# Candida albicans Translation initiation factor eIF4G (TIF4631)

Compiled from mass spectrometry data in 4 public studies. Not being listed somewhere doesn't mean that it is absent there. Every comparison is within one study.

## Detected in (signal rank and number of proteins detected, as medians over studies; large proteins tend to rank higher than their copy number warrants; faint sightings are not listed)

- cultured cells | #510 of 3800 (2 studies, 480 to 540)
- bone marrow-derived macrophages (Mus musculus with Candida albicans) | #2200 of 9300 (1 study)

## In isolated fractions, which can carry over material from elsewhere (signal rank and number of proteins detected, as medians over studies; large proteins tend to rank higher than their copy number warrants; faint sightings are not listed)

- cultured cells, mitochondria | #560 of 2000 (1 study)